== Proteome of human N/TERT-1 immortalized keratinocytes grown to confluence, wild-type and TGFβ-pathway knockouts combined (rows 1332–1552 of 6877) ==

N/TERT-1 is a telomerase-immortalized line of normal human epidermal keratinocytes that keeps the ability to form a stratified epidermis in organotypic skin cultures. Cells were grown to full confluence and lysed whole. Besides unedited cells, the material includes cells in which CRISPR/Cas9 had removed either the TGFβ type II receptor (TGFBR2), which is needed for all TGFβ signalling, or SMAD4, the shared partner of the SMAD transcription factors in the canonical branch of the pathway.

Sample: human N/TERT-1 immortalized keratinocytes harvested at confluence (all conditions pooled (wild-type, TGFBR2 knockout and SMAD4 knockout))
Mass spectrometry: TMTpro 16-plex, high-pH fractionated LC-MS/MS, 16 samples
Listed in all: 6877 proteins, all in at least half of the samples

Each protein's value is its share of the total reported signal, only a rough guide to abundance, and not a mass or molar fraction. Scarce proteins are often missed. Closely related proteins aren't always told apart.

HMGCL (Hydroxymethylglutaryl-CoA lyase, mitochondrial): 0.014%; DNAJC19 (Mitochondrial import inner membrane translocase subunit TIM14): 0.014%; ARPC4 (Actin-related protein 2/3 complex subunit 4): 0.014%; STIM1 (Stromal interaction molecule 1): 0.014%; RPL36 (Large ribosomal subunit protein eL36): 0.014%; PCBP2 (Poly(rC)-binding protein 2): 0.014%; MYO6 (Unconventional myosin-VI): 0.014%; CSTF2T (Cleavage stimulation factor subunit 2 tau variant): 0.014%; RO60 (RNA-binding protein RO60): 0.014%; CROT (Peroxisomal carnitine O-octanoyltransferase): 0.014%; MYL12B (Myosin regulatory light chain 12B): 0.014%; ABCF2 (ATP-binding cassette sub-family F member 2): 0.014%; CAND1 (Cullin-associated NEDD8-dissociated protein 1): 0.014%; TXN2 (Thioredoxin, mitochondrial): 0.014%; ARHGAP1 (Rho GTPase-activating protein 1): 0.014%; MTA1 (Metastasis-associated protein MTA1): 0.014%; TXN (Thioredoxin): 0.014%; CISD1 (CDGSH iron-sulfur domain-containing protein 1): 0.014%; RDX (Radixin): 0.014%; TOMM22 (Mitochondrial import receptor subunit TOM22 homolog): 0.014%; G6PD (Glucose-6-phosphate 1-dehydrogenase): 0.014%; TRA2B (Transformer-2 protein homolog beta): 0.014%; DDR1 (Epithelial discoidin domain-containing receptor 1): 0.014%; CPS1 (Carbamoyl-phosphate synthase [ammonia], mitochondrial): 0.014%; FBN2 (Fibrillin-2): 0.014%; PSMD6 (26S proteasome non-ATPase regulatory subunit 6): 0.014%; UBR5 (E3 ubiquitin-protein ligase UBR5): 0.014%; RFTN1 (Raftlin): 0.014%; FHL2 (Four and a half LIM domains protein 2): 0.014%; AKAP12 (A-kinase anchor protein 12): 0.014%.
STRN (Striatin): 0.014%; NDUFAB1 (Acyl carrier protein, mitochondrial): 0.014%; MRPL49 (Large ribosomal subunit protein mL49): 0.014%; HIBADH (3-hydroxyisobutyrate dehydrogenase, mitochondrial): 0.014%; LMF2 (Lipase maturation factor 2): 0.014%; MISP (Mitotic interactor and substrate of PLK1): 0.014%; H3C15 (Histone H3.2): 0.014%; ATP6V0A1 (V-type proton ATPase 116 kDa subunit a 1): 0.014%; NDUFA13 (NADH dehydrogenase [ubiquinone] 1 alpha subcomplex subunit 13): 0.014%; TIAL1 (Nucleolysin TIAR): 0.014%; ARF6 (ADP-ribosylation factor 6): 0.014%; TEX2 (Testis-expressed protein 2): 0.014%; RBM26 (RNA-binding protein 26): 0.014%; VARS1 (Valine--tRNA ligase): 0.014%; PPIL1 (Peptidyl-prolyl cis-trans isomerase-like 1): 0.014%; INTS3 (Integrator complex subunit 3): 0.014%; SF1 (Splicing factor 1): 0.014%; WDR33 (pre-mRNA 3' end processing protein WDR33): 0.014%; BAZ2A (Bromodomain adjacent to zinc finger domain protein 2A): 0.014%; MRPL47 (Large ribosomal subunit protein uL29m): 0.014%; PSMB7 (Proteasome subunit beta type-7): 0.014%; PHF3 (PHD finger protein 3): 0.014%; PDLIM7 (PDZ and LIM domain protein 7): 0.014%; COPG1 (Coatomer subunit gamma-1): 0.014%; SURF4 (Surfeit locus protein 4): 0.014%; NDUFB5 (NADH dehydrogenase [ubiquinone] 1 beta subcomplex subunit 5, mitochondrial): 0.014%; CKAP5 (Cytoskeleton-associated protein 5): 0.013%; RBM19 (Probable RNA-binding protein 19): 0.013%; HINT2 (Adenosine 5'-monophosphoramidase HINT2): 0.013%; SPTLC1 (Serine palmitoyltransferase 1): 0.013%.
SCPEP1 (Retinoid-inducible serine carboxypeptidase): 0.013%; BPTF (Nucleosome-remodeling factor subunit BPTF): 0.013%; ACOX1 (Peroxisomal acyl-coenzyme A oxidase 1): 0.013%; CDK12 (Cyclin-dependent kinase 12): 0.013%; ATAD1 (Outer mitochondrial transmembrane helix translocase): 0.013%; ETHE1 (Persulfide dioxygenase ETHE1, mitochondrial): 0.013%; SLC25A20 (Mitochondrial carnitine/acylcarnitine carrier protein): 0.013%; GNG12 (Guanine nucleotide-binding protein G(I)/G(S)/G(O) subunit gamma-12): 0.013%; TMEM33 (Transmembrane protein 33): 0.013%; EMG1 (Ribosomal RNA small subunit methyltransferase NEP1): 0.013%; XPC (DNA repair protein complementing XP-C cells): 0.013%; NXF1 (Nuclear RNA export factor 1): 0.013%; IVD (Isovaleryl-CoA dehydrogenase, mitochondrial): 0.013%; DEK (Protein DEK): 0.013%; CLPTM1 (Putative lipid scramblase CLPTM1): 0.013%; MRPS10 (Small ribosomal subunit protein uS10m): 0.013%; PYGB (Glycogen phosphorylase, brain form): 0.013%; SURF6 (Surfeit locus protein 6): 0.013%; PLGRKT (Plasminogen receptor (KT)): 0.013%; MGAT1 (Alpha-1,3-mannosyl-glycoprotein 2-beta-N-acetylglucosaminyltransferase): 0.013%; RMDN3 (Regulator of microtubule dynamics protein 3): 0.013%; UTP18 (U3 small nucleolar RNA-associated protein 18 homolog): 0.013%; PTRH2 (Peptidyl-tRNA hydrolase 2, mitochondrial): 0.013%; NBN (Nibrin): 0.013%; SLC7A1 (High affinity cationic amino acid transporter 1): 0.013%; NUP62 (Nuclear pore glycoprotein p62): 0.013%; ADAM9 (Disintegrin and metalloproteinase domain-containing protein 9): 0.013%; TOMM5 (Mitochondrial import receptor subunit TOM5 homolog): 0.013%; TAGLN2 (Transgelin-2): 0.013%; LSG1 (Large subunit GTPase 1 homolog): 0.013%.
RRP1 (Ribosomal RNA processing protein 1 homolog A): 0.013%; ZC3H11A (Zinc finger CCCH domain-containing protein 11A): 0.013%; NPTN (Neuroplastin): 0.013%; STRBP (Spermatid perinuclear RNA-binding protein): 0.013%; NACA (Nascent polypeptide-associated complex subunit alpha): 0.013%; ETFDH (Electron transfer flavoprotein-ubiquinone oxidoreductase, mitochondrial): 0.013%; TRRAP (Transformation/transcription domain-associated protein): 0.013%; PALM2AKAP2 (PALM2-AKAP2 fusion protein): 0.013%; AARS2 (Alanine--tRNA ligase, mitochondrial): 0.013%; TPM1 (Tropomyosin alpha-1 chain): 0.013%; ADAM17 (Disintegrin and metalloproteinase domain-containing protein 17): 0.013%; STAG2 (Cohesin subunit SA-2): 0.013%; SLC16A3 (Monocarboxylate transporter 4): 0.013%; PGRMC2 (Membrane-associated progesterone receptor component 2): 0.013%; TIMM13 (Mitochondrial import inner membrane translocase subunit Tim13): 0.013%; FDPS (Farnesyl pyrophosphate synthase): 0.013%; CPSF7 (Cleavage and polyadenylation specificity factor subunit 7): 0.013%; SRP9 (Signal recognition particle 9 kDa protein): 0.013%; SYPL1 (Synaptophysin-like protein 1): 0.013%; NDUFAF4 (NADH dehydrogenase [ubiquinone] 1 alpha subcomplex assembly factor 4): 0.013%; ACSF2 (Medium-chain acyl-CoA ligase ACSF2, mitochondrial): 0.013%; PSMD4 (26S proteasome non-ATPase regulatory subunit 4): 0.013%; RRAS (Ras-related protein R-Ras): 0.013%; LGALS7 (Galectin-7): 0.013%; BCL2L13 (Bcl-2-like protein 13): 0.013%; SPCS3 (Signal peptidase complex subunit 3): 0.013%; KIAA1671 (Uncharacterized protein KIAA1671): 0.013%; NDUFS4 (NADH dehydrogenase [ubiquinone] iron-sulfur protein 4, mitochondrial): 0.013%; TMEM109 (Voltage-gated monoatomic cation channel TMEM109): 0.013%; WDFY1 (WD repeat and FYVE domain-containing protein 1): 0.013%.
HDGFL2 (Hepatoma-derived growth factor-related protein 2): 0.013%; RAB23 (Ras-related protein Rab-23): 0.013%; ZC3H13 (Zinc finger CCCH domain-containing protein 13): 0.013%; SLC25A22 (Mitochondrial glutamate carrier 1): 0.013%; POLDIP2 (Polymerase delta-interacting protein 2): 0.013%; SPTBN2 (Spectrin beta chain, non-erythrocytic 2): 0.013%; STAT1 (Signal transducer and activator of transcription 1-alpha/beta): 0.013%; COX7A2 (Cytochrome c oxidase subunit 7A2, mitochondrial): 0.013%; G3BP2 (Ras GTPase-activating protein-binding protein 2): 0.013%; GNB1 (Guanine nucleotide-binding protein G(I)/G(S)/G(T) subunit beta-1): 0.013%; SPEN (Msx2-interacting protein): 0.013%; STX4 (Syntaxin-4): 0.012%; PEX14 (Peroxisomal membrane protein PEX14): 0.012%; EFEMP1 (EGF-containing fibulin-like extracellular matrix protein 1): 0.012%; ENDOD1 (Endonuclease domain-containing 1 protein): 0.012%; MRPS16 (Small ribosomal subunit protein bS16m): 0.012%; LAS1L (Ribosomal biogenesis protein LAS1L): 0.012%; TMX2 (Thioredoxin-related transmembrane protein 2): 0.012%; U2AF1 (Splicing factor U2AF 35 kDa subunit): 0.012%; ERLEC1 (Endoplasmic reticulum lectin 1): 0.012%; SEPTIN2 (Septin-2): 0.012%; CCDC86 (Coiled-coil domain-containing protein 86): 0.012%; OSBP (Oxysterol-binding protein 1): 0.012%; PPP3CA (Protein phosphatase 3 catalytic subunit alpha): 0.012%; ZNF326 (DBIRD complex subunit ZNF326): 0.012%; FKBP2 (Peptidyl-prolyl cis-trans isomerase FKBP2): 0.012%; RPL36A (Large ribosomal subunit protein eL42): 0.012%; ASAH1 (Acid ceramidase): 0.012%; TRA2A (Transformer-2 protein homolog alpha): 0.012%; H2AZ2 (Histone H2A.V): 0.012%.
ARPC5 (Actin-related protein 2/3 complex subunit 5): 0.012%; SLC35B2 (Adenosine 3'-phospho 5'-phosphosulfate transporter 1): 0.012%; PARD3 (Partitioning defective 3 homolog): 0.012%; STX12 (Syntaxin-12): 0.012%; CPSF2 (Cleavage and polyadenylation specificity factor subunit 2): 0.012%; RNF40 (E3 ubiquitin-protein ligase BRE1B): 0.012%; MRPS6 (Small ribosomal subunit protein bS6m): 0.012%; DNTTIP2 (Deoxynucleotidyltransferase terminal-interacting protein 2): 0.012%; TRPM4 (Transient receptor potential cation channel subfamily M member 4): 0.012%; SUGP2 (SURP and G-patch domain-containing protein 2): 0.012%; CHID1 (Chitinase domain-containing protein 1): 0.012%; STAG1 (Cohesin subunit SA-1): 0.012%; NDUFA12 (NADH dehydrogenase [ubiquinone] 1 alpha subcomplex subunit 12): 0.012%; AP1M2 (AP-1 complex subunit mu-2): 0.012%; HLA-C (HLA class I histocompatibility antigen, C alpha chain): 0.012%; MINK1 (Misshapen-like kinase 1): 0.012%; DSC2 (Desmocollin-2): 0.012%; PLSCR1 (Phospholipid scramblase 1): 0.012%; CYB5A (Cytochrome b5): 0.012%; MICOS13 (MICOS complex subunit MIC13): 0.012%; LYPD3 (Ly6/PLAUR domain-containing protein 3): 0.012%; IVL (Involucrin): 0.012%; FNDC3B (Fibronectin type III domain-containing protein 3B): 0.012%; TOP2A (DNA topoisomerase 2-alpha): 0.012%; NAPG (Gamma-soluble NSF attachment protein): 0.012%; CYP20A1 (Cytochrome P450 20A1): 0.012%; TACC1 (Transforming acidic coiled-coil-containing protein 1): 0.012%; DDX10 (Probable ATP-dependent RNA helicase DDX10): 0.012%; UQCRQ (Cytochrome b-c1 complex subunit 8): 0.012%; RTRAF (RNA transcription, translation and transport factor protein): 0.012%.
MMAB (Corrinoid adenosyltransferase MMAB): 0.012%; URB1 (Nucleolar pre-ribosomal-associated protein 1): 0.012%; PPP1R10 (Serine/threonine-protein phosphatase 1 regulatory subunit 10): 0.012%; RBM15 (RNA-binding protein 15): 0.012%; FSCN1 (Fascin): 0.012%; S100A6 (Protein S100-A6): 0.012%; UQCC2 (Ubiquinol-cytochrome c reductase complex assembly factor 2): 0.012%; TOR1AIP2 (Torsin-1A-interacting protein 2): 0.012%; ABCE1 (ATP-binding cassette sub-family E member 1): 0.012%; XAB2 (Pre-mRNA-splicing factor SYF1): 0.012%; LSM4 (U6 snRNA-associated Sm-like protein LSm4): 0.012%; PREB (Guanine nucleotide-exchange factor SEC12): 0.012%; DNAJA1 (DnaJ homolog subfamily A member 1): 0.012%; MRPS23 (Small ribosomal subunit protein mS23): 0.012%; CLTA (Clathrin light chain A): 0.012%; PAK1IP1 (p21-activated protein kinase-interacting protein 1): 0.012%; ANXA8 (Annexin A8): 0.012%; PHF5A (PHD finger-like domain-containing protein 5A): 0.012%; DTX3L (E3 ubiquitin-protein ligase DTX3L): 0.012%; PI4KA (Phosphatidylinositol 4-kinase alpha): 0.012%; PARP14 (Protein mono-ADP-ribosyltransferase PARP14): 0.012%; SERPINB7 (Serpin B7): 0.012%; MRC2 (C-type mannose receptor 2): 0.012%; NOL7 (U3 small nucleolar RNA-associated protein NOL7): 0.012%; GLYR1 (Cytokine-like nuclear factor N-PAC): 0.012%; HELZ2 (3'-5' exoribonuclease HELZ2): 0.012%; WFS1 (Wolframin): 0.012%; RALB (Ras-related protein Ral-B): 0.012%; CPA4 (Carboxypeptidase A4): 0.012%; CTR9 (RNA polymerase-associated protein CTR9 homolog): 0.012%.
PTPN13 (Tyrosine-protein phosphatase non-receptor type 13): 0.012%; PIGS (GPI-anchor transamidase component PIGS): 0.012%; MET (Hepatocyte growth factor receptor): 0.012%; FNDC3A (Fibronectin type-III domain-containing protein 3A): 0.012%; SNRPC (U1 small nuclear ribonucleoprotein C): 0.012%; INTS4 (Integrator complex subunit 4): 0.012%; CSTA (Cystatin-A): 0.012%; APLP2 (Amyloid beta precursor like protein 2): 0.012%; EIF3F (Eukaryotic translation initiation factor 3 subunit F): 0.011%; SERPINB3 (Serpin B3): 0.011%; PSMD7 (26S proteasome non-ATPase regulatory subunit 7): 0.011%.